## Protein content of T cells flow-sorted from human peripheral blood [1-222 of 2002]

T cells were sorted by fluorescence-activated cell sorting from human peripheral blood mononuclear cells. This population includes both CD4+ helper and CD8+ cytotoxic T cells.

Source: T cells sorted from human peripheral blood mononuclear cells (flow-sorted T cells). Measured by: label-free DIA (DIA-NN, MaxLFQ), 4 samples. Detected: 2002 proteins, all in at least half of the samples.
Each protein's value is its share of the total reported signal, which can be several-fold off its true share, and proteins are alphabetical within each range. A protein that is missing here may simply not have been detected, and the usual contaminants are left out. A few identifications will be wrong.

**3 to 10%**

| gene | accession | name |
| --- | --- | --- |
| ACTB/ACTG1 | P60709 | Actin, cytoplasmic 1 |
| H1-4 | P10412 | Histone H1.4 |
| H2AC20/H2AC18 | Q16777 | Histone H2A type 2-C |
| H4C1 | P62805 | Histone H4 |

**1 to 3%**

| gene | protein id | protein |
| --- | --- | --- |
| CORO1A | P31146 | Coronin-1A |
| GAPDH | P04406 | Glyceraldehyde-3-phosphate dehydrogenase |
| H2BC12/H2BC4 | O60814 | Histone H2B type 1-K |
| H3-7 | Q5TEC6 | Histone H3-7 |
| H3C1/H3-3A/H3C15 | P68431 | Histone H3.1 |
| LDHB | P07195 | L-lactate dehydrogenase B chain |
| PFN1 | P07737 | Profilin-1 |
| UBB/UBC/RPS27A/… | P0CG47 | Polyubiquitin-B |
| VIM | P08670 | Vimentin |

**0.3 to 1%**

| gene | accession | protein |
| --- | --- | --- |
| ALDOA | P04075 | Fructose-bisphosphate aldolase A |
| ANXA1 | P04083 | Annexin A1 |
| ANXA6 | P08133 | Annexin A6 |
| ARHGDIB | P52566 | Rho GDP-dissociation inhibitor 2 |
| CFL1 | P23528 | Cofilin-1 |
| EEF1A1/EEF1A1P5 | P68104 | Elongation factor 1-alpha 1 |
| ENO1 | P06733 | Alpha-enolase |
| H1-5 | P16401 | Histone H1.5 |
| H2BC17/H2BC3 | P23527 | Histone H2B type 1-O |
| HNRNPA2B1 | P22626 | Heterogeneous nuclear ribonucleoproteins A2/B1 |
| HNRNPC | P07910 | Heterogeneous nuclear ribonucleoproteins C1/C2 |
| HNRNPK | P61978 | Heterogeneous nuclear ribonucleoprotein K |
| HSP90AA1 | P07900 | Heat shock protein HSP 90-alpha |
| LCP1 | P13796 | Plastin-2 |
| LDHA | P00338 | L-lactate dehydrogenase A chain |
| PEBP1 | P30086 | Phosphatidylethanolamine-binding protein 1 |
| PKM | P14618 | Pyruvate kinase PKM |
| PPIA | P62937 | Peptidyl-prolyl cis-trans isomerase A |
| SUB1 | P53999 | Activated RNA polymerase II transcriptional coactivator p15 |
| TMPO | P42166 | Lamina-associated polypeptide 2, isoform alpha |
| TPI1 | P60174 | Triosephosphate isomerase |
| TUBA4A | P68366 | Tubulin alpha-4A chain |
| YWHAB | P31946 | 14-3-3 protein beta/alpha |
| YWHAZ | P63104 | 14-3-3 protein zeta/delta |

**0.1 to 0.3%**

| symbol | accession | protein |
| --- | --- | --- |
| ACTA1 | P68133 | Actin, alpha skeletal muscle |
| ACTR3 | P61158 | Actin-related protein 3 |
| AHNAK | Q09666 | Neuroblast differentiation-associated protein AHNAK |
| ANP32A | P39687 | Acidic leucine-rich nuclear phosphoprotein 32 family member A |
| ANXA2 | P07355 | Annexin A2 |
| APEX1 | P27695 | DNA repair nuclease/redox regulator APEX1 |
| ARHGDIA | P52565 | Rho GDP-dissociation inhibitor 1 |
| ARPC1B | O15143 | Actin-related protein 2/3 complex subunit 1B |
| ARPC4 | P59998 | Actin-related protein 2/3 complex subunit 4 |
| ATP5F1A | P25705 | ATP synthase F(1) complex subunit alpha, mitochondrial |
| ATP5F1B | P06576 | ATP synthase F(1) complex subunit beta, mitochondrial |
| AZGP1 | P25311 | Zinc-alpha-2-glycoprotein |
| CALM1/CALM2/CALM3 | P0DP23 | Calmodulin-1 |
| CALR | P27797 | Calreticulin |
| CAP1 | Q01518 | Adenylyl cyclase-associated protein 1 |
| CAPZA1 | P52907 | F-actin-capping protein subunit alpha-1 |
| CLINT1 | Q14677 | Clathrin interactor 1 |
| COTL1 | Q14019 | Coactosin-like protein |
| CS | O75390 | Citrate synthase, mitochondrial |
| EEF2 | P13639 | Elongation factor 2 |
| EHD4 | Q9H223 | EH domain-containing protein 4 |
| EZR | P15311 | Ezrin |
| FER | P16591 | Tyrosine-protein kinase Fer |
| FLNA | P21333 | Filamin-A |
| FUS | P35637 | RNA-binding protein FUS |
| GGCT | O75223 | Gamma-glutamylcyclotransferase |
| GNAI2 | P04899 | Guanine nucleotide-binding protein G(i) subunit alpha-2 |
| GSTO1 | P78417 | Glutathione S-transferase omega-1 |
| HMGA1 | P17096 | High mobility group protein HMG-I/HMG-Y |
| HMGB1 | P09429 | High mobility group protein B1 |
| HMGB2 | P26583 | High mobility group protein B2 |
| HNRNPA1 | P09651 | Heterogeneous nuclear ribonucleoprotein A1 |
| HNRNPA3 | P51991 | Heterogeneous nuclear ribonucleoprotein A3 |
| HNRNPD | Q14103 | Heterogeneous nuclear ribonucleoprotein D0 |
| HNRNPDL | O14979 | Heterogeneous nuclear ribonucleoprotein D-like |
| HNRNPU | Q00839 | Heterogeneous nuclear ribonucleoprotein U |
| HSP90AB1 | P08238 | Heat shock protein HSP 90-beta |
| HSP90B1 | P14625 | Endoplasmin |
| HSPA5 | P11021 | Endoplasmic reticulum chaperone BiP |
| HSPA8 | P11142 | Heat shock cognate 71 kDa protein |
| HSPD1 | P10809 | 60 kDa heat shock protein, mitochondrial |
| IL16 | Q14005 | Pro-interleukin-16 |
| JUP | P14923 | Junction plakoglobin |
| LASP1 | Q14847 | LIM and SH3 domain protein 1 |
| LMNB1 | P20700 | Lamin-B1 |
| LMNB2 | Q03252 | Lamin-B2 |
| MDH1 | P40925 | Malate dehydrogenase, cytoplasmic |
| MDH2 | P40926 | Malate dehydrogenase, mitochondrial |
| MSN | P26038 | Moesin |
| MYH9 | P35579 | Myosin-9 |
| MYL12B/MYL12A | O14950 | Myosin regulatory light chain 12B |
| MYL6 | P60660 | Myosin light polypeptide 6 |
| NCL | P19338 | Nucleolin |
| NPM1 | P06748 | Nucleophosmin |
| PCBP1 | Q15365 | Poly(rC)-binding protein 1 |
| PDIA3 | P30101 | Protein disulfide-isomerase A3 |
| PGK1 | P00558 | Phosphoglycerate kinase 1 |
| PLEC | Q15149 | Plectin |
| PRDX1 | Q06830 | Peroxiredoxin-1 |
| PRDX2 | P32119 | Peroxiredoxin-2 |
| PSME1 | Q06323 | Proteasome activator complex subunit 1 |
| RAC2 | P15153 | Ras-related C3 botulinum toxin substrate 2 |
| RACK1 | P63244 | Small ribosomal subunit protein RACK1 |
| RAN | P62826 | GTP-binding nuclear protein Ran |
| RPL22 | P35268 | Large ribosomal subunit protein eL22 |
| RPL7 | P18124 | Large ribosomal subunit protein uL30 |
| RPL8 | P62917 | Large ribosomal subunit protein uL2 |
| RPS14 | P62263 | Small ribosomal subunit protein uS11 |
| RPS3 | P23396 | Small ribosomal subunit protein uS3 |
| RPS7 | P62081 | Small ribosomal subunit protein eS7 |
| RPSA | P08865 | Small ribosomal subunit protein uS2 |
| S100A4 | P26447 | Protein S100-A4 |
| S100A6 | P06703 | Protein S100-A6 |
| S100A9 | P06702 | Protein S100-A9 |
| SAMHD1 | Q9Y3Z3 | Deoxynucleoside triphosphate triphosphohydrolase SAMHD1 |
| SFPQ | P23246 | Splicing factor, proline- and glutamine-rich |
| SLC25A3 | Q00325 | Solute carrier family 25 member 3 |
| SLC25A5 | P05141 | ADP/ATP translocase 2 |
| SOD1 | P00441 | Superoxide dismutase [Cu-Zn] |
| TALDO1 | P37837 | Transaldolase |
| TKT | P29401 | Transketolase |
| TRIM28 | Q13263 | Transcription intermediary factor 1-beta |
| TUBA1A | Q71U36 | Tubulin alpha-1A chain |
| TUBB | P07437 | Tubulin beta chain |
| TXN | P10599 | Thioredoxin |
| WDR1 | O75083 | WD repeat-containing protein 1 |

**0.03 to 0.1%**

| gene | accession | name |
| --- | --- | --- |
| ACO2 | Q99798 | Aconitate hydratase, mitochondrial |
| AK2 | P54819 | Adenylate kinase 2, mitochondrial |
| ANP32B | Q92688 | Acidic leucine-rich nuclear phosphoprotein 32 family member B |
| ANXA11 | P50995 | Annexin A11 |
| ANXA5 | P08758 | Annexin A5 |
| APEH | P13798 | Acylamino-acid-releasing enzyme |
| ARG1 | P05089 | Arginase-1 |
| ARPC2 | O15144 | Actin-related protein 2/3 complex subunit 2 |
| CAPZB | P47756 | F-actin-capping protein subunit beta |
| CAT | P04040 | Catalase |
| CCT5 | P48643 | T-complex protein 1 subunit epsilon |
| CES1 | P23141 | Liver carboxylesterase 1 |
| CLIC1 | O00299 | Chloride intracellular channel protein 1 |
| CTSD | P07339 | Cathepsin D |
| DDX17 | Q92841 | Probable ATP-dependent RNA helicase DDX17 |
| EIF4A1 | P60842 | Eukaryotic initiation factor 4A-I |
| EWSR1 | Q01844 | RNA-binding protein EWS |
| FABP5 | Q01469 | Fatty acid-binding protein 5 |
| FUBP1 | Q96AE4 | Far upstream element-binding protein 1 |
| GDI2 | P50395 | Rab GDP dissociation inhibitor beta |
| GLUD1 | P00367 | Glutamate dehydrogenase 1, mitochondrial |
| GNB1/GNB2 | P62873 | Guanine nucleotide-binding protein G(I)/G(S)/G(T) subunit beta-1 |
| GSTK1 | Q9Y2Q3 | Glutathione S-transferase kappa 1 |
| H2AC21 | Q8IUE6 | Histone H2A type 2-B |
| H2AZ1/H2AZ2 | P0C0S5 | Histone H2A.Z |
| HCLS1 | P14317 | Hematopoietic lineage cell-specific protein |
| HDGF | P51858 | Hepatoma-derived growth factor |
| HLA-B | P01889 | HLA class I histocompatibility antigen, B alpha chain |
| HNRNPH1 | P31943 | Heterogeneous nuclear ribonucleoprotein H |
| HNRNPL | P14866 | Heterogeneous nuclear ribonucleoprotein L |
| HNRNPM | P52272 | Heterogeneous nuclear ribonucleoprotein M |
| HP1BP3 | Q5SSJ5 | Heterochromatin protein 1-binding protein 3 |
| HSPA1A/HSPA1B | P0DMV8 | Heat shock 70 kDa protein 1A |
| HSPA9 | P38646 | Stress-70 protein, mitochondrial |
| KHDRBS1 | Q07666 | KH domain-containing, RNA-binding, signal transduction-associated protein 1 |
| KPNB1 | Q14974 | Importin subunit beta-1 |
| LGALS7 | P47929 | Galectin-7 |
| LMNA | P02545 | Prelamin-A/C |
| LSP1 | P33241 | Lymphocyte-specific protein 1 |
| MECP2 | P51608 | Methyl-CpG-binding protein 2 |
| MT-CO2 | P00403 | Cytochrome c oxidase subunit 2 |
| NHERF1 | O14745 | Na(+)/H(+) exchange regulatory cofactor NHE-RF1 |
| NUP205 | Q92621 | Nuclear pore complex protein Nup205 |
| PCBP2 | Q15366 | Poly(rC)-binding protein 2 |
| PGD | P52209 | 6-phosphogluconate dehydrogenase, decarboxylating |
| PHB1 | P35232 | Prohibitin 1 |
| PRDX3 | P30048 | Thioredoxin-dependent peroxide reductase, mitochondrial |
| PRDX5 | P30044 | Peroxiredoxin-5, mitochondrial |
| PSMA1 | P25786 | Proteasome subunit alpha type-1 |
| PSMA4 | P25789 | Proteasome subunit alpha type-4 |
| PSMA6 | P60900 | Proteasome subunit alpha type-6 |
| PSMA7 | O14818 | Proteasome subunit alpha type-7 |
| PSMB1 | P20618 | Proteasome subunit beta type-1 |
| PSMB9 | P28065 | Proteasome subunit beta type-9 |
| PTMA | P06454 | Prothymosin alpha |
| PTPRC | P08575 | Receptor-type tyrosine-protein phosphatase C |
| RAB11B | Q15907 | Ras-related protein Rab-11B |
| RAP1B | P61224 | Ras-related protein Rap-1b |
| RBMX | P38159 | RNA-binding motif protein, X chromosome |
| RHOG | P84095 | Rho-related GTP-binding protein RhoG |
| RNH1 | P13489 | Ribonuclease inhibitor |
| RPL11 | P62913 | Large ribosomal subunit protein uL5 |
| RPL13 | P26373 | Large ribosomal subunit protein eL13 |
| RPL19 | P84098 | Large ribosomal subunit protein eL19 |
| RPL23 | P62829 | Large ribosomal subunit protein uL14 |
| RPL28 | P46779 | Large ribosomal subunit protein eL28 |
| RPL29 | P47914 | Large ribosomal subunit protein eL29 |
| RPL30 | P62888 | Large ribosomal subunit protein eL30 |
| RPL31 | P62899 | Large ribosomal subunit protein eL31 |
| RPL7A | P62424 | Large ribosomal subunit protein eL8 |
| RPS11 | P62280 | Small ribosomal subunit protein uS17 |
| RPS13 | P62277 | Small ribosomal subunit protein uS15 |
| RPS18 | P62269 | Small ribosomal subunit protein uS13 |
| RPS19 | P39019 | Small ribosomal subunit protein eS19 |
| RPS25 | P62851 | Small ribosomal subunit protein eS25 |
| RPS3A | P61247 | Small ribosomal subunit protein eS1 |
| RPS4X | P62701 | Small ribosomal subunit protein eS4, X isoform |
| RPS6 | P62753 | Small ribosomal subunit protein eS6 |
| RPS8 | P62241 | Small ribosomal subunit protein eS8 |
| SEPTIN7 | Q16181 | Septin-7 |
| SEPTIN9 | Q9UHD8 | Septin-9 |
| SERPINB1 | P30740 | Leukocyte elastase inhibitor |
| SERPINB9 | P50453 | Serpin B9 |
| SET | Q01105 | Protein SET |
| SFXN1 | Q9H9B4 | Sideroflexin-1 |
| SH3BGRL3 | Q9H299 | SH3 domain-binding glutamic acid-rich-like protein 3 |
| SRSF2 | Q01130 | Serine/arginine-rich splicing factor 2 |
| SRSF3 | P84103 | Serine/arginine-rich splicing factor 3 |
| SRSF6 | Q13247 | Serine/arginine-rich splicing factor 6 |
| TAGLN2 | P37802 | Transgelin-2 |
| TPM3 | P06753 | Tropomyosin alpha-3 chain |
| TRAP1 | Q12931 | Heat shock protein 75 kDa, mitochondrial |
| TUFM | P49411 | Elongation factor Tu, mitochondrial |
| VDAC2 | P45880 | Non-selective voltage-gated ion channel VDAC2 |
| XRCC6 | P12956 | X-ray repair cross-complementing protein 6 |
| YBX1 | P67809 | Y-box-binding protein 1 |
| YWHAE | P62258 | 14-3-3 protein epsilon |
| YWHAG | P61981 | 14-3-3 protein gamma |
| YWHAQ | P27348 | 14-3-3 protein theta |

Besides histones and cytoskeletal proteins, lactate dehydrogenase B, annexin A1 and SAMHD1 rank high, all typical of resting T cells. Lysozyme C, a monocyte protein, is also present, which may reflect a small carryover of monocytes.